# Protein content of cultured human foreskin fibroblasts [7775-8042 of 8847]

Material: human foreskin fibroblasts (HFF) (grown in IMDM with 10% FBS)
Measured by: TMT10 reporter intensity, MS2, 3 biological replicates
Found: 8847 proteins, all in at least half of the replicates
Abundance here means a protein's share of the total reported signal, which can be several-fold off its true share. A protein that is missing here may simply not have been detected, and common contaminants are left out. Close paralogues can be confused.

KAZN (Kazrin): 5.3 ppm; NFATC2IP (NFATC2-interacting protein): 5.3 ppm; CYP2U1 (Cytochrome P450 2U1): 5.3 ppm; COA1 (Cytochrome c oxidase assembly factor 1 homolog): 5.3 ppm; ENDOG (Endonuclease G, mitochondrial): 5.3 ppm; COL4A6 (Collagen alpha-6(IV) chain): 5.3 ppm; PIGU (GPI-anchor transamidase component PIGU): 5.3 ppm; TAF1C (TATA box-binding protein-associated factor RNA polymerase I subunit C): 5.3 ppm; ABCC10 (ATP-binding cassette sub-family C member 10): 5.3 ppm; S100PBP (S100P-binding protein): 5.3 ppm; CKM (Creatine kinase M-type): 5.3 ppm; TCEANC2 (Transcription elongation factor A N-terminal and central domain-containing protein 2): 5.3 ppm; ADGRG2 (Adhesion G-protein coupled receptor G2): 5.3 ppm; PRMT2 (Protein arginine N-methyltransferase 2): 5.3 ppm; PBX3 (Pre-B-cell leukemia transcription factor 3): 5.3 ppm; OXLD1/ZNF598 (Oxidoreductase-like domain-containing protein 1): 5.3 ppm; POMGNT2 (Protein O-linked-mannose beta-1,4-N-acetylglucosaminyltransferase 2): 5.3 ppm; CENPK (Centromere protein K): 5.3 ppm; PIGH (Phosphatidylinositol N-acetylglucosaminyltransferase subunit H): 5.3 ppm; NEFL (Neurofilament light polypeptide): 5.3 ppm; KAT6A (Histone acetyltransferase KAT6A): 5.3 ppm.
C4orf33 (UPF0462 protein C4orf33): 5.3 ppm; FANCG (Fanconi anemia group G protein): 5.3 ppm; ANKRD40 (Ankyrin repeat domain-containing protein 40): 5.3 ppm; GTF3C6 (General transcription factor 3C polypeptide 6): 5.2 ppm; SGCE (Epsilon-sarcoglycan): 5.2 ppm; GALNT4 (Polypeptide N-acetylgalactosaminyltransferase 4): 5.2 ppm; ADGRL1 (Adhesion G protein-coupled receptor L1): 5.2 ppm; USP54 (Ubiquitin carboxyl-terminal hydrolase 54): 5.2 ppm; ZDHHC7 (Palmitoyltransferase ZDHHC7): 5.2 ppm; RASGRP2 (RAS guanyl-releasing protein 2): 5.2 ppm; ZNF737 (Zinc finger protein 737): 5.2 ppm; RGS12 (Regulator of G-protein signaling 12): 5.2 ppm; KCTD6 (BTB/POZ domain-containing protein KCTD6): 5.2 ppm; SMOC1 (SPARC-related modular calcium-binding protein 1): 5.2 ppm; TMEM67 (Meckelin): 5.2 ppm; GNB5 (Guanine nucleotide-binding protein subunit beta-5): 5.2 ppm; NABP2 (SOSS complex subunit B1): 5.2 ppm; NACC2 (Nucleus accumbens-associated protein 2): 5.2 ppm; C6orf47 (Uncharacterized protein C6orf47): 5.2 ppm; OLFM2 (Noelin-2): 5.2 ppm; LEPROTL1 (Leptin receptor overlapping transcript-like 1): 5.2 ppm.
CSNK1G1 (Casein kinase I isoform gamma-1): 5.2 ppm; ATP9B (Probable phospholipid-transporting ATPase IIB): 5.2 ppm; AMBRA1 (Activating molecule in BECN1-regulated autophagy protein 1): 5.2 ppm; MYL4 (Myosin light chain 4): 5.2 ppm; YY1AP1 (YY1-associated protein 1): 5.1 ppm; ANGPTL2 (Angiopoietin-related protein 2): 5.1 ppm; COMTD1 (Catechol O-methyltransferase domain-containing protein 1): 5.1 ppm; COQ6 (Ubiquinone biosynthesis monooxygenase COQ6, mitochondrial): 5.1 ppm; ZNF652 (Zinc finger protein 652): 5.1 ppm; MAMDC2 (MAM domain-containing protein 2): 5.1 ppm; CALB1 (Calbindin): 5.1 ppm; GABRP (Gamma-aminobutyric acid receptor subunit pi): 5.1 ppm; CHIC2 (Cysteine-rich hydrophobic domain-containing protein 2): 5.1 ppm; MBP (Myelin basic protein): 5.1 ppm; B3GNT7 (UDP-GlcNAc:betaGal beta-1,3-N-acetylglucosaminyltransferase 7): 5.1 ppm; CTNNA2 (Catenin alpha-2): 5.1 ppm; FBXO42 (F-box only protein 42): 5.1 ppm; BBLN (Bublin coiled-coil protein): 5 ppm; PLPP6 (Polyisoprenoid diphosphate/phosphate phosphohydrolase PLPP6): 5 ppm; S100A14 (Protein S100-A14): 5 ppm; TMEM208 (Transmembrane protein 208): 5 ppm.
ZDHHC2 (Palmitoyltransferase ZDHHC2): 5 ppm; BORCS8 (BLOC-1-related complex subunit 8): 5 ppm; GALNT3 (Polypeptide N-acetylgalactosaminyltransferase 3): 5 ppm; USP42 (Ubiquitin carboxyl-terminal hydrolase 42): 5 ppm; MGAT5 (Alpha-1,6-mannosylglycoprotein 6-beta-N-acetylglucosaminyltransferase A): 5 ppm; LYST (Lysosomal-trafficking regulator): 5 ppm; ZNF3 (Zinc finger protein 3): 5 ppm; DMRTA1 (Doublesex- and mab-3-related transcription factor A1): 5 ppm; MSL3 (MSL complex subunit 3): 5 ppm; ZC3H3 (Zinc finger CCCH domain-containing protein 3): 5 ppm; USP46 (Ubiquitin carboxyl-terminal hydrolase 46): 5 ppm; SPOP (Speckle-type POZ protein): 5 ppm; RUSF1 (RUS family member 1): 5 ppm; MAGEE1 (Melanoma-associated antigen E1): 5 ppm; LNX2 (Ligand of Numb protein X 2): 5 ppm; SERPINB5 (Serpin B5): 5 ppm; AZI2 (5-azacytidine-induced protein 2): 5 ppm; WDR25 (WD repeat-containing protein 25): 5 ppm; PLA2G4A (Cytosolic phospholipase A2): 5 ppm; SPAG1 (Sperm-associated antigen 1): 5 ppm; FAM234B (Protein FAM234B): 4.9 ppm.
SLCO2A1 (Solute carrier organic anion transporter family member 2A1): 4.9 ppm; TAF1B (TATA box-binding protein-associated factor RNA polymerase I subunit B): 4.9 ppm; TINF2 (TERF1-interacting nuclear factor 2): 4.9 ppm; SPATA2 (Spermatogenesis-associated protein 2): 4.9 ppm; EPB41L4B (Band 4.1-like protein 4B): 4.9 ppm; ATRIP (ATR-interacting protein): 4.9 ppm; AMPH (Amphiphysin): 4.9 ppm; NCALD (Neurocalcin-delta): 4.9 ppm; RBL1 (Retinoblastoma-like protein 1): 4.9 ppm; FAM8A1 (Protein FAM8A1): 4.9 ppm; SERAC1 (Protein SERAC1): 4.9 ppm; PRKCB (Protein kinase C beta type): 4.8 ppm; OIP5 (Protein Mis18-beta): 4.8 ppm; TMT1B (Thiol S-methyltransferase TMT1B): 4.8 ppm; RCCD1 (RCC1 domain-containing protein 1): 4.8 ppm; STARD3 (StAR-related lipid transfer protein 3): 4.8 ppm; MED7 (Mediator of RNA polymerase II transcription subunit 7): 4.8 ppm; AIG1 (Androgen-induced gene 1 protein): 4.8 ppm; NEIL2 (Endonuclease 8-like 2): 4.8 ppm; TET2 (Methylcytosine dioxygenase TET2): 4.8 ppm; ZKSCAN8 (Zinc finger protein with KRAB and SCAN domains 8): 4.8 ppm.
KATNBL1 (KATNB1-like protein 1): 4.8 ppm; TYMP (Thymidine phosphorylase): 4.8 ppm; POLR1H (DNA-directed RNA polymerase I subunit RPA12): 4.8 ppm; JMJD4 (2-oxoglutarate and iron-dependent oxygenase JMJD4): 4.8 ppm; RDH10 (Retinol dehydrogenase 10): 4.8 ppm; DCAF16 (DDB1- and CUL4-associated factor 16): 4.8 ppm; TMEM131L (Transmembrane protein 131-like): 4.8 ppm; HECW2 (E3 ubiquitin-protein ligase HECW2): 4.8 ppm; PARP10 (Protein mono-ADP-ribosyltransferase PARP10): 4.8 ppm; HECW1 (E3 ubiquitin-protein ligase HECW1): 4.8 ppm; GTF2IRD1 (General transcription factor II-I repeat domain-containing protein 1): 4.8 ppm; FAM204A (Protein FAM204A): 4.8 ppm; RLIM (E3 ubiquitin-protein ligase RLIM): 4.8 ppm; FGD3 (FYVE, RhoGEF and PH domain-containing protein 3): 4.8 ppm; TFAP4 (Transcription factor AP-4): 4.7 ppm; ZBTB3 (Zinc finger and BTB domain-containing protein 3): 4.7 ppm; MTRF1L (Peptide chain release factor 1-like, mitochondrial): 4.7 ppm; AP5S1 (AP-5 complex subunit sigma-1): 4.7 ppm; TRPM7 (Transient receptor potential cation channel subfamily M member 7): 4.7 ppm; NFATC3 (Nuclear factor of activated T-cells, cytoplasmic 3): 4.7 ppm; TMEM161A (Transmembrane protein 161A): 4.7 ppm.
PLA2G12A (Group XIIA secretory phospholipase A2): 4.7 ppm; SP2 (Transcription factor Sp2): 4.7 ppm; STIL (SCL-interrupting locus protein): 4.7 ppm; ABI3BP (Target of Nesh-SH3): 4.7 ppm; ZNF445 (Zinc finger protein 445): 4.7 ppm; SH2B2 (SH2B adapter protein 2): 4.7 ppm; BMPR2 (Bone morphogenetic protein receptor type-2): 4.7 ppm; RNF187 (E3 ubiquitin-protein ligase RNF187): 4.7 ppm; ZBTB7B (Zinc finger and BTB domain-containing protein 7B): 4.7 ppm; UBE2J2 (Ubiquitin-conjugating enzyme E2 J2): 4.7 ppm; FGFR2 (Fibroblast growth factor receptor 2): 4.7 ppm; MMP9 (Matrix metalloproteinase-9): 4.7 ppm; TMEM127 (Transmembrane protein 127): 4.7 ppm; ZGRF1 (5'-3' DNA helicase ZGRF1): 4.6 ppm; DENND4B (DENN domain-containing protein 4B): 4.6 ppm; KBTBD2 (Kelch repeat and BTB domain-containing protein 2): 4.6 ppm; ARL10 (ADP-ribosylation factor-like protein 10): 4.6 ppm; ORAI1 (Calcium release-activated calcium channel protein 1): 4.6 ppm; DBF4 (Protein DBF4 homolog A): 4.6 ppm; TLCD3A (TLC domain-containing protein 3A): 4.6 ppm; ENKD1 (Enkurin domain-containing protein 1): 4.6 ppm.
NUDT14 (Uridine diphosphate glucose pyrophosphatase NUDT14): 4.6 ppm; SLF2 (SMC5-SMC6 complex localization factor protein 2): 4.6 ppm; CLN3 (Battenin): 4.6 ppm; GABRA3 (Gamma-aminobutyric acid receptor subunit alpha-3): 4.6 ppm; PLEKHJ1 (Pleckstrin homology domain-containing family J member 1): 4.6 ppm; MFAP3 (Microfibril-associated glycoprotein 3): 4.6 ppm; TCEA2 (Transcription elongation factor A protein 2): 4.6 ppm; SENP8 (Sentrin-specific protease 8): 4.6 ppm; RNF145 (RING finger protein 145): 4.6 ppm; PUSL1 (tRNA pseudouridine synthase-like 1): 4.6 ppm; TAPT1 (Transmembrane anterior posterior transformation protein 1 homolog): 4.6 ppm; TAF12 (Transcription initiation factor TFIID subunit 12): 4.6 ppm; JPH2 (Junctophilin-2): 4.6 ppm; BCAS4 (Breast carcinoma-amplified sequence 4): 4.6 ppm; SENP7 (Sentrin-specific protease 7): 4.5 ppm; TTC17 (Tetratricopeptide repeat protein 17): 4.5 ppm; USP27X (Ubiquitin carboxyl-terminal hydrolase 27): 4.5 ppm; PFKFB4 (6-phosphofructo-2-kinase/fructose-2,6-bisphosphatase 4): 4.5 ppm; DOT1L (Histone-lysine N-methyltransferase, H3 lysine-79 specific): 4.5 ppm; MUS81 (Structure-specific endonuclease subunit MUS81): 4.5 ppm; MCM8 (DNA helicase MCM8): 4.5 ppm.
LIPT2 (Octanoyl-[acyl-carrier-protein]:protein N-octanoyltransferase LIPT2, mitochondrial): 4.5 ppm; SH2B1 (SH2B adapter protein 1): 4.5 ppm; CREBZF (CREB/ATF bZIP transcription factor): 4.5 ppm; TATDN3 (Deoxyribonuclease TATDN3): 4.5 ppm; CAPN15 (Calpain-15): 4.5 ppm; INIP (SOSS complex subunit C): 4.5 ppm; MAP2K5 (Dual specificity mitogen-activated protein kinase kinase 5): 4.5 ppm; E2F6 (Transcription factor E2F6): 4.5 ppm; CCDC9B (Coiled-coil domain-containing protein 9B): 4.5 ppm; BMPR1A (Bone morphogenetic protein receptor type-1A): 4.5 ppm; ZBTB12 (Zinc finger and BTB domain-containing protein 12): 4.4 ppm; ZCCHC10 (Zinc finger CCHC domain-containing protein 10): 4.4 ppm; FIZ1 (Flt3-interacting zinc finger protein 1): 4.4 ppm; LARGE2 (Xylosyl- and glucuronyltransferase LARGE2): 4.4 ppm; BRMS1 (Breast cancer metastasis-suppressor 1): 4.4 ppm; TYSND1 (Peroxisomal leader peptide-processing protease): 4.4 ppm; GPC6 (Glypican-6): 4.4 ppm; CACNA2D2 (Voltage-dependent calcium channel subunit alpha-2/delta-2): 4.4 ppm; TDG (G/T mismatch-specific thymine DNA glycosylase): 4.4 ppm; NME7 (Nucleoside diphosphate kinase homolog 7): 4.4 ppm; DNAJC6 (Auxilin): 4.4 ppm.
FOXRED2 (FAD-dependent oxidoreductase domain-containing protein 2): 4.4 ppm; UNC93B1 (Protein unc-93 homolog B1): 4.4 ppm; CHST7 (Carbohydrate sulfotransferase 7): 4.4 ppm; ZSCAN25 (Zinc finger and SCAN domain-containing protein 25): 4.4 ppm; NAGPA (N-acetylglucosamine-1-phosphodiester alpha-N-acetylglucosaminidase): 4.4 ppm; TFPT (TCF3 fusion partner): 4.4 ppm; PRKD3 (Serine/threonine-protein kinase D3): 4.4 ppm; CALHM5 (Calcium homeostasis modulator protein 5): 4.4 ppm; FHOD3 (FH1/FH2 domain-containing protein 3): 4.4 ppm; ARHGAP39 (Rho GTPase-activating protein 39): 4.4 ppm; LYSMD3 (LysM and putative peptidoglycan-binding domain-containing protein 3): 4.4 ppm; CDKN1B (Cyclin-dependent kinase inhibitor 1B): 4.4 ppm; HEXIM2 (Protein HEXIM2): 4.3 ppm; LHPP (Phospholysine phosphohistidine inorganic pyrophosphate phosphatase): 4.3 ppm; CCDC180 (Coiled-coil domain-containing protein 180): 4.3 ppm; PRDM10 (PR domain zinc finger protein 10): 4.3 ppm; IGDCC3 (Immunoglobulin superfamily DCC subclass member 3): 4.3 ppm; GPR143 (G-protein coupled receptor 143): 4.3 ppm; ERVH48-1 (Suppressyn): 4.3 ppm; ERVMER34-1 (Endogenous retroviral envelope protein HEMO): 4.3 ppm; NKIRAS2 (NF-kappa-B inhibitor-interacting Ras-like protein 2): 4.3 ppm.
REPIN1 (DNA-binding protein REPIN1): 4.3 ppm; NPTX2 (Neuronal pentraxin-2): 4.3 ppm; RAC3 (Ras-related C3 botulinum toxin substrate 3): 4.3 ppm; XPA (DNA repair protein complementing XP-A cells): 4.3 ppm; PGGHG (Protein-glucosylgalactosylhydroxylysine glucosidase): 4.3 ppm; ZNF316 (Zinc finger protein 316): 4.3 ppm; INTS15 (Integrator complex subunit 15): 4.3 ppm; ZBTB39 (Zinc finger and BTB domain-containing protein 39): 4.3 ppm; LCK (Tyrosine-protein kinase Lck): 4.3 ppm; RFLNA (Refilin-A): 4.3 ppm; PHYHD1 (Phytanoyl-CoA dioxygenase domain-containing protein 1): 4.2 ppm; SLC35C2 (Solute carrier family 35 member C2): 4.2 ppm; KIF17 (Kinesin-like protein KIF17): 4.2 ppm; SPATA18 (Mitochondria-eating protein): 4.2 ppm; SLC35F6 (Solute carrier family 35 member F6): 4.2 ppm; NR6A1 (Nuclear receptor subfamily 6 group A member 1): 4.2 ppm; PGAP4 (GPI-N-acetylgalactosamine transferase PGAP4): 4.2 ppm; ZNF66 (Zinc finger protein 66): 4.2 ppm; RCBTB2 (RCC1 and BTB domain-containing protein 2): 4.2 ppm; TXNDC16 (Thioredoxin domain-containing protein 16): 4.2 ppm; NXT2 (NTF2-related export protein 2): 4.2 ppm.
SH3BGR (SH3 domain-binding glutamic acid-rich protein): 4.2 ppm; CDKN2A (Cyclin-dependent kinase inhibitor 2A): 4.2 ppm; RBFA (Putative ribosome-binding factor A, mitochondrial): 4.2 ppm; SNX21 (Sorting nexin-21): 4.2 ppm; BST2 (Bone marrow stromal antigen 2): 4.2 ppm; POC5 (Centrosomal protein POC5): 4.2 ppm; GALNT16 (Polypeptide N-acetylgalactosaminyltransferase 16): 4.2 ppm; JADE2 (E3 ubiquitin-protein ligase Jade-2): 4.2 ppm; FAM219A (Protein FAM219A): 4.2 ppm; DEF8 (Differentially expressed in FDCP 8 homolog): 4.2 ppm; BTBD1 (BTB/POZ domain-containing protein 1): 4.2 ppm; FASTKD3 (FAST kinase domain-containing protein 3, mitochondrial): 4.1 ppm; WNT5B (Protein Wnt-5b): 4.1 ppm; MDP1 (Magnesium-dependent phosphatase 1): 4.1 ppm; SELENOM (Selenoprotein M): 4.1 ppm; NCOA1 (Nuclear receptor coactivator 1): 4.1 ppm; ARHGAP44 (Rho GTPase-activating protein 44): 4.1 ppm; CADM3 (Cell adhesion molecule 3): 4.1 ppm; CCP110 (Centriolar coiled-coil protein of 110 kDa): 4.1 ppm; SCAP (Sterol regulatory element-binding protein cleavage-activating protein): 4.1 ppm; MCRIP2 (MAPK regulated corepressor interacting protein 2): 4.1 ppm.
PIGL (N-acetylglucosaminyl-phosphatidylinositol de-N-acetylase): 4.1 ppm; PHETA2 (Sesquipedalian-2): 4.1 ppm; RBM23 (Probable RNA-binding protein 23): 4.1 ppm; AP5M1 (AP-5 complex subunit mu-1): 4.1 ppm; SIK2 (Serine/threonine-protein kinase SIK2): 4.1 ppm; ADAT2 (tRNA-specific adenosine deaminase 2): 4.1 ppm; CTDSP1 (Carboxy-terminal domain RNA polymerase II polypeptide A small phosphatase 1): 4.1 ppm; SLC25A21 (Mitochondrial 2-oxodicarboxylate carrier): 4.1 ppm; CYTH1 (Cytohesin-1): 4.1 ppm; ZMYND11 (Zinc finger MYND domain-containing protein 11): 4.1 ppm; NAT9 (Alpha/beta-tubulin-N-acetyltransferase 9): 4 ppm; RGS19 (Regulator of G-protein signaling 19): 4 ppm; IDS (Iduronate 2-sulfatase): 4 ppm; VPS54 (Vacuolar protein sorting-associated protein 54): 4 ppm; EFNB3 (Ephrin-B3): 4 ppm; KIT (Mast/stem cell growth factor receptor Kit): 4 ppm.